## Protein content of wild-type mouse heart (rows 1–248 of 3728)

This is whole heart from a one-year-old wild-type female mouse, taken as the control in a study of mice lacking Galnt3. Galnt3 encodes GalNAc-T3, one of the enzymes that attach the first GalNAc sugar in mucin-type O-glycosylation; its loss in people causes hyperphosphatemic familial tumoral calcinosis. The tissue was lysed in urea, digested with trypsin and measured with TMTpro isobaric labels.

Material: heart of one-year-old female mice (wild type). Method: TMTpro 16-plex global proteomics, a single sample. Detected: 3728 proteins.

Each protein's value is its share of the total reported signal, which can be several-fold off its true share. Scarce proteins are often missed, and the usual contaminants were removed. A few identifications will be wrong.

Myh6: 7.4%
Ttn: 5.6%
Hbb-b1: 1.5%
Hba: 1.1%
Alb: 1.1%
Myl2: 1%
Mybpc3: 0.91%
Atp5f1a: 0.91%
Aco2: 0.83%
Atp5f1b: 0.82%
Nnt: 0.8%
Hadha: 0.75%
Atp2a2: 0.73%
Idh2: 0.72%
Tpm1: 0.71%
Myl3: 0.7%
Mb: 0.7%
Actn2: 0.65%
Actb: 0.64%
Fabp3: 0.58%
Mdh2: 0.57%
Hadhb: 0.49%
Etfa: 0.44%
Acadvl: 0.44%
Actc1: 0.42%
Tnnt2: 0.41%
Got2: 0.41%
Ckmt2: 0.41%
Ogdh: 0.4%
Tnni3: 0.38%
Cycs: 0.37%
Atp5f1c: 0.37%
Myom1: 0.36%
Slc25a5: 0.36%
Cs: 0.35%
Des: 0.35%
Acat1: 0.35%
Acadl: 0.34%
Acaa2: 0.33%
Srl: 0.33%
Mdh1: 0.33%
Slc25a4: 0.32%
Sucla2: 0.31%
Ndufs1: 0.31%
Tf: 0.29%
Plec: 0.29%
Vdac1: 0.29%
Etfb: 0.29%
Tln1: 0.28%
Atp5po: 0.28%
Acsl1: 0.28%
Gapdh: 0.27%
Uqcrc2: 0.26%
Fh: 0.26%
Sdha: 0.25%
Immt: 0.25%
Sptan1: 0.25%
Myh9: 0.25%
Vcl: 0.24%
Uqcrc1: 0.24%
Etfdh: 0.24%
Pdhb: 0.23%
Atp5pd: 0.23%
Csrp3: 0.23%
Ndufa10: 0.23%
Dlat: 0.23%
Hspa9: 0.23%
Hspd1: 0.23%
Fga: 0.22%
Sptbn1: 0.22%
Ldhb: 0.22%
Hspa8: 0.21%
Pkm: 0.21%
Sdhb: 0.21%
Obscn: 0.21%
Echs1: 0.2%
Oxct1: 0.2%
Tnnc1: 0.2%
Acadm: 0.2%
Flna: 0.2%
Dsp: 0.2%
C3: 0.19%
Dld: 0.19%
Pdha1: 0.19%
Decr1: 0.19%
Spta1: 0.19%
Cox5b: 0.19%
Hadh: 0.19%
Ldb3: 0.19%
Sptb: 0.18%
Pzp: 0.18%
Pgk1: 0.18%
Casq2: 0.18%
Cpt1b: 0.18%
Cox4i1: 0.17%
Cryab: 0.17%
Slc25a3: 0.17%
Ryr2: 0.17%
Lama2: 0.17%
Vim: 0.17%
Pygb: 0.17%
Idh3a: 0.16%
Atp5pb: 0.16%
Lamc1: 0.16%
Gatd3: 0.16%
Ndufv1: 0.16%
Tufm: 0.16%
Got1: 0.16%
Fgb: 0.16%
Atp1a1: 0.16%
Uqcrfs1: 0.16%
Hsp90ab1: 0.16%
Dync1h1: 0.16%
Vdac2: 0.15%
Nipsnap2: 0.15%
Fabp4: 0.15%
Anxa6: 0.15%
Sod2: 0.15%
Fgg: 0.15%
Cpt2: 0.15%
Crat: 0.15%
Slc25a12: 0.14%
Myl7: 0.14%
Mtco2: 0.14%
Vcp: 0.14%
Lrpprc: 0.14%
Fasn: 0.14%
Slc4a1: 0.13%
Acads: 0.13%
Atp5pf: 0.13%
Ech1: 0.13%
Prdx2: 0.13%
Bdh1: 0.13%
Eef2: 0.13%
Eci1: 0.13%
Eef1a2: 0.13%
Ndufa9: 0.12%
Ndufs3: 0.12%
Uqcrb: 0.12%
Ndufa4: 0.12%
Fbn1: 0.12%
Ca2: 0.12%
Pgam2: 0.11%
Ndufs4: 0.11%
Serpina1a: 0.11%
Suclg1: 0.11%
Hspg2: 0.11%
Cd36: 0.11%
Ywhae: 0.11%
Ank1: 0.11%
Tpi1: 0.11%
Pfkm: 0.11%
Hspa5: 0.11%
Dlst: 0.11%
Gpi: 0.11%
Myl4: 0.1%
Lamb1: 0.1%
Trim72: 0.1%
Ivd: 0.1%
Apoa1: 0.1%
Cox5a: 0.1%
Ak1: 0.099%
Ighm: 0.098%
Eef1a1: 0.098%
Ndufa8: 0.098%
Prdx5: 0.097%
Gstm2: 0.097%
Sod1: 0.096%
Chchd3: 0.095%
Lmna: 0.094%
Acot2: 0.094%
Uba1: 0.092%
Myoz2: 0.091%
Nppa: 0.091%
Flnc: 0.09%
Slc25a11: 0.09%
Cyc1: 0.089%
Eno1: 0.088%
Pgm1: 0.086%
Aifm1: 0.086%
Cox6c: 0.085%
Vdac3: 0.085%
Aldh6a1: 0.085%
Pcca: 0.085%
Acot13: 0.084%
Hsp90b1: 0.083%
Sorbs2: 0.083%
Hspe1: 0.082%
Plin4: 0.082%
Aldh2: 0.082%
Phb2: 0.081%
Ndufa7: 0.081%
Ces1c: 0.081%
Hspa4: 0.08%
Col6a1: 0.079%
Ndufv2: 0.079%
Slc25a13: 0.079%
Gpd1: 0.078%
Thbs1: 0.078%
Ndufs6: 0.077%
Ndufb5: 0.077%
Ndufa6: 0.077%
Dmd: 0.076%
Naca: 0.076%
Opa1: 0.075%
Hibch: 0.074%
Letm1: 0.074%
Col6a2: 0.074%
Atp5f1d: 0.074%
Ndufa13: 0.072%
Hk2: 0.071%
Hpx: 0.071%
Prdx3: 0.071%
Akr1b1: 0.071%
Cox6b1: 0.07%
Ephx2: 0.07%
Aldh4a1: 0.07%
Blvrb: 0.068%
Phb1: 0.067%
Ndufa5: 0.067%
Vwa8: 0.065%
Ndufs2: 0.065%
Cavin1: 0.065%
Acss1: 0.065%
Ces1d: 0.065%
Pc: 0.065%
Selenbp1: 0.065%
Cox7a1: 0.065%
Ndufa12: 0.065%
Gdi2: 0.064%
Ndufab1: 0.064%
Idh1: 0.064%
Ndufv3: 0.064%
Prdx6: 0.063%
Bpgm: 0.063%
Fn1: 0.063%
Ndufa2: 0.063%
Acly: 0.063%
Tmod1: 0.063%
Tgm2: 0.063%
Prdx1: 0.062%
Nebl: 0.062%
Ldha: 0.061%
Atp5me: 0.061%
Ehd2: 0.06%
Tln2: 0.06%
Nme1: 0.059%
Sorbs1: 0.059%

Cardiac myosin Myh6 and titin lead, with hemoglobin and albumin close behind. Cardiac-specific sarcomere proteins (Myl2, Mybpc3, Tnnt2, Tnni3) and enzymes of fatty acid oxidation and the TCA cycle also rank high, as expected for a heart that runs mainly on fatty acids. Hemoglobin, albumin and transferrin come from blood in the tissue.